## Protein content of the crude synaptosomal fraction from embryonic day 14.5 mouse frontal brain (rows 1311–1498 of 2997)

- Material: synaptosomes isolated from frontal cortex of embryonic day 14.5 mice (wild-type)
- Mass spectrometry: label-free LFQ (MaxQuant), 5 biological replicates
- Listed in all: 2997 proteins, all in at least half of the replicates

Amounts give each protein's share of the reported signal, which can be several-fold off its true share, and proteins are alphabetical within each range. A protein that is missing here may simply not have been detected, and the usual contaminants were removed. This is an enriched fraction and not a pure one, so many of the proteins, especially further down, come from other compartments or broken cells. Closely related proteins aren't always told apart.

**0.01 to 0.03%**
Gene name	Protein id	Description
Abat	P61922	4-aminobutyrate aminotransferase, mitochondrial
Abcf1	Q6P542	ATP-binding cassette sub-family F member 1
Adgrg1	Q8K209	Adhesion G-protein coupled receptor G1
Adsl	P54822	Adenylosuccinate lyase
Adss2	P46664	Adenylosuccinate synthetase isozyme 2
Agps	Q8C0I1	Alkyldihydroxyacetonephosphate synthase, peroxisomal
Ap1g1	P22892	AP-1 complex subunit gamma-1
Arf6	P62331	ADP-ribosylation factor 6
Arl6ip5	Q8R5J9	PRA1 family protein 3
Aspscr1	Q8VBT9	Tether containing UBX domain for GLUT4
Bckdhb	Q6P3A8	2-oxoisovalerate dehydrogenase subunit beta, mitochondrial
Brox	Q8K2Q7	BRO1 domain-containing protein BROX
Camk2b	P28652	Calcium/calmodulin-dependent protein kinase type II subunit beta
Ccdc88a	Q5SNZ0	Girdin
Cdc42se2	Q8BGH7	CDC42 small effector protein 2
Chl1	P70232	Neural cell adhesion molecule L1-like protein
Clasp2	Q8BRT1	CLIP-associating protein 2
Clip2	Q9Z0H8	CAP-Gly domain-containing linker protein 2
Clpx	Q9JHS4	ATP-dependent clpX-like chaperone, mitochondrial
Cndp2	Q9D1A2	Cytosolic non-specific dipeptidase
Cnot11	Q9CWN7	CCR4-NOT transcription complex subunit 11
Cnpy3	Q9DAU1	Protein canopy homolog 3
Copg1	Q9QZE5	Coatomer subunit gamma-1
Csnk1e	Q9JMK2	Casein kinase I isoform epsilon
Ctnnd2	O35927	Catenin delta-2
Ctsz	Q9WUU7	Cathepsin Z
Cul3	Q9JLV5	Cullin-3
Dazap1	Q9JII5	DAZ-associated protein 1
Dbn1	Q9QXS6	Drebrin
Eloc	P83940	Elongin-C
Emc1	Q8C7X2	ER membrane protein complex subunit 1
Erbin	Q80TH2	Erbin
Fam171a2	A2A699	Protein FAM171A2
Fat4	Q2PZL6	Protocadherin Fat 4
Fundc2	Q9D6K8	FUN14 domain-containing protein 2
Fyn	P39688	Tyrosine-protein kinase Fyn
Galnt2	Q6PB93	Polypeptide N-acetylgalactosaminyltransferase 2
Gba1	P17439	Lysosomal acid glucosylceramidase
Gdap1	O88741	Ganglioside-induced differentiation-associated protein 1
Gkap1	Q9JMB0	G kinase-anchoring protein 1
Golim4	Q8BXA1	Golgi integral membrane protein 4
Gsk3a	Q2NL51	Glycogen synthase kinase-3 alpha
Gstm5	P48774	Glutathione S-transferase Mu 5
Hdhd2	Q3UGR5	Haloacid dehalogenase-like hydrolase domain-containing protein 2
Hmgcl	P38060	Hydroxymethylglutaryl-CoA lyase, mitochondrial
Hp1bp3	Q3TEA8	Heterochromatin protein 1-binding protein 3
Igfbpl1	Q80W15	Insulin-like growth factor-binding protein-like 1
Isoc1	Q91V64	Isochorismatase domain-containing protein 1
Kif21b	Q9QXL1	Kinesin-like protein KIF21B
Kif7	B7ZNG0	Kinesin-like protein KIF7
Kras	P32883	GTPase KRas
Larp4b	Q6A0A2	La-related protein 4B
Lman1	Q9D0F3	Protein ERGIC-53
Lnpk	Q7TQ95	Endoplasmic reticulum junction formation protein lunapark
Lrrc57	Q9D1G5	Leucine-rich repeat-containing protein 57
Lsm2	O35900	U6 snRNA-associated Sm-like protein LSm2
Map2k2	Q63932	Dual specificity mitogen-activated protein kinase kinase 2
Metap2	O08663	Methionine aminopeptidase 2
Mfn1	Q811U4	Mitofusin-1
Mlec	Q6ZQI3	Malectin
Mrrf	Q9D6S7	Ribosome-recycling factor, mitochondrial
Mtfr1l	Q9CWE0	Mitochondrial fission regulator 1-like
Nacad	Q5SWP3	NAC-alpha domain-containing protein 1
Nae1	Q8VBW6	NEDD8-activating enzyme E1 regulatory subunit
Nans	Q99J77	N-acetylneuraminate-9-phosphate synthase
Ncan	P55066	Neurocan core protein
Ndufv3	Q3U422	NADH:ubiquinone oxidoreductase core subunit V3
Nipsnap3b	Q9CQE1	Protein NipSnap homolog 3B
Nomo1	Q6GQT9	BOS complex subunit NOMO1
Ntm	Q99PJ0	Neurotrimin
Ogfr	Q99PG2	Opioid growth factor receptor
Pacs1	Q8K212	Phosphofurin acidic cluster sorting protein 1
Pcca	Q91ZA3	Propionyl-CoA carboxylase alpha chain, mitochondrial
Pgrmc2	Q80UU9	Membrane-associated progesterone receptor component 2
Plxna3	P70208	Plexin-A3
Ppp1r7	Q3UM45	Protein phosphatase 1 regulatory subunit 7
Ppp6r3	Q922D4	Serine/threonine-protein phosphatase 6 regulatory subunit 3
Prkacb	P68181	cAMP-dependent protein kinase catalytic subunit beta
Prpsap1	Q9D0M1	Phosphoribosyl pyrophosphate synthase-associated protein 1
Prr36	E9PV26	Proline rich 36
Psme1	P97371	Proteasome activator complex subunit 1
Qdpr	Q8BVI4	Dihydropteridine reductase
Rab21	P35282	Ras-related protein Rab-21
Raver1	Q9CW46	Ribonucleoprotein PTB-binding 1
Reep1	Q8BGH4	Receptor expression-enhancing protein 1
Rgma	Q6PCX7	Repulsive guidance molecule A
Sacm1l	Q9EP69	Phosphatidylinositol-3-phosphatase SAC1
Sarnp	Q9D1J3	SAP domain-containing ribonucleoprotein
Scamp3	O35609	Secretory carrier-associated membrane protein 3
Sccpdh	Q8R127	Saccharopine dehydrogenase-like oxidoreductase
Sec23ip	Q6NZC7	SEC23-interacting protein
Sec63	Q8VHE0	Translocation protein SEC63 homolog
Sf3b2	Q3UJB0	Splicing factor 3B subunit 2
Snrpa1	P57784	U2 small nuclear ribonucleoprotein A'
Snx6	Q6P8X1	Sorting nexin-6
Srpk1	O70551	SRSF protein kinase 1
Srsf11	Q3UIX4	Serine and arginine-rich splicing factor 11
Tenm4	Q3UHK6	Teneurin-4
Tmem43	Q9DBS1	Transmembrane protein 43
Tmx2	Q9D710	Thioredoxin-related transmembrane protein 2
Twf1	Q91YR1	Twinfilin-1
Umps	P13439	Uridine 5'-monophosphate synthase
Wnk2	Q3UH66	Serine/threonine-protein kinase WNK2
Xpnpep1	Q6P1B1	Xaa-Pro aminopeptidase 1
Yes1	Q04736	Tyrosine-protein kinase Yes

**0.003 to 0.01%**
Gene name	Accession	Name
Acad8	Q9D7B6	Isobutyryl-CoA dehydrogenase, mitochondrial
Akr1e2	Q9DCT1	1,5-anhydro-D-fructose reductase
Anxa5	P48036	Annexin A5
Ap1s1	P61967	AP-1 complex subunit sigma-1A
Ap3m1	Q9JKC8	AP-3 complex subunit mu-1
Apmap	Q9D7N9	Adipocyte plasma membrane-associated protein
Apoe	P08226	Apolipoprotein E
Arhgap1	Q5FWK3	Rho GTPase-activating protein 1
Armcx4	E9PWM3	Armadillo repeat containing, X-linked 4
Ciapin1	Q8WTY4	Anamorsin
Cope	O89079	Coatomer subunit epsilon
Coro1b	Q9WUM3	Coronin-1B
Cyria	Q8BHZ0	CYFIP-related Rac1 interactor A
Dnajc8	Q6NZB0	DnaJ homolog subfamily C member 8
Ecpas	Q6PDI5	Proteasome adapter and scaffold protein ECM29
Eftud2	O08810	116 kDa U5 small nuclear ribonucleoprotein component
Eps15l1	Q60902	Epidermal growth factor receptor substrate 15-like 1
Fads2	Q9Z0R9	Acyl-CoA 6-desaturase
Fdft1	P53798	Squalene synthase
Fkbp2	P45878	Peptidyl-prolyl cis-trans isomerase FKBP2
Fsd1l	Q8BYN5	FSD1-like protein
Gabarapl2	P60521	Gamma-aminobutyric acid receptor-associated protein-like 2
Glo1	Q9CPU0	Lactoylglutathione lyase
Gnao1	P18872	Guanine nucleotide-binding protein G(o) subunit alpha
Golgb1	E9QAH1	Golgin B1
Grb10	Q60760	Growth factor receptor-bound protein 10
Hibadh	Q99L13	3-hydroxyisobutyrate dehydrogenase, mitochondrial
Hspa14	Q99M31	Heat shock 70 kDa protein 14
Ide	Q9JHR7	Insulin-degrading enzyme
Igsf8	Q8R366	Immunoglobulin superfamily member 8
Kctd12	Q6WVG3	BTB/POZ domain-containing protein KCTD12
Lpcat1	Q3TFD2	Lysophosphatidylcholine acyltransferase 1
Map1s	Q8C052	Microtubule-associated protein 1S
Mogs	Q80UM7	Mannosyl-oligosaccharide glucosidase
Mrps22	Q9CXW2	Small ribosomal subunit protein mS22
Mrps30	Q9D0G0	Large ribosomal subunit protein mL65
Mtarc2	Q922Q1	Mitochondrial amidoxime reducing component 2
Myo18a	Q9JMH9	Unconventional myosin-XVIIIa
Naa10/Naa11	Q9QY36	N-alpha-acetyltransferase 10
Nbea	Q9EPN1	Neurobeachin
Ndufc2	Q9CQ54	NADH dehydrogenase [ubiquinone] 1 subunit C2
Nefm	P08553	Neurofilament medium polypeptide
Neo1	P97798	Neogenin
Nif3l1	Q9EQ80	NIF3-like protein 1
Nova2	A0A1W2P872	RNA-binding protein Nova-2
Nrcam	Q810U4	Neuronal cell adhesion molecule
Pak3	Q61036	Serine/threonine-protein kinase PAK 3
Pcyox1	Q9CQF9	Prenylcysteine oxidase 1
Pcyox1l	Q8C7K6	Prenylcysteine oxidase 1-like
Pdcd4	Q61823	Programmed cell death protein 4
Pdcd5	P56812	Programmed cell death protein 5
Pdhx	Q8BKZ9	Pyruvate dehydrogenase protein X component, mitochondrial
Pdk3	Q922H2	[Pyruvate dehydrogenase (acetyl-transferring)] kinase isozyme 3, mitochondrial
Ppp1r9b	Q6R891	Neurabin-2
Preb	Q9WUQ2	Guanine nucleotide-exchange factor SEC12
Prkar2a	P12367	cAMP-dependent protein kinase type II-alpha regulatory subunit
Prpf8	Q99PV0	Pre-mRNA-processing-splicing factor 8
Prune1	Q8BIW1	Exopolyphosphatase PRUNE1
Pura	P42669	Transcriptional activator protein Pur-alpha
Qki	Q9QYS9	KH domain-containing RNA-binding protein QKI
Rheb	Q921J2	GTP-binding protein Rheb
Rpa1	Q8VEE4	Replication protein A 70 kDa DNA-binding subunit
Sec24b	Q80ZX0	SEC24 homolog B, COPII coat complex component
Slc25a10	Q9QZD8	Mitochondrial dicarboxylate carrier
Slc35a4	A0A087WQH8	
Snap29	Q9ERB0	Synaptosomal-associated protein 29
Snx2	Q9CWK8	Sorting nexin-2
Srpk2	O54781	SRSF protein kinase 2
Srrm1	Q52KI8	Serine/arginine repetitive matrix protein 1
Stmn2	P55821	Stathmin-2
Tars1	Q9D0R2	Threonine--tRNA ligase 1, cytoplasmic
Timm23	Q9WTQ8	Mitochondrial import inner membrane translocase subunit Tim23
Tmem33	Q9CR67	Transmembrane protein 33
Tpd52l2	Q9CYZ2	Tumor protein D54
Tpp1	O89023	Tripeptidyl-peptidase 1
Tsnax	Q9QZE7	Translin-associated protein X
Ttc3	O88196	E3 ubiquitin-protein ligase TTC3
Ttll12	Q3UDE2	Tubulin--tyrosine ligase-like protein 12
Uba3	Q8C878	NEDD8-activating enzyme E1 catalytic subunit
Ube4b	Q9ES00	Ubiquitin conjugation factor E4 B
Usp9x	P70398	Ubiquitin carboxyl-terminal hydrolase 9X
Vamp2	P63044	Vesicle-associated membrane protein 2
Ythdf1	P59326	YTH domain-containing family protein 1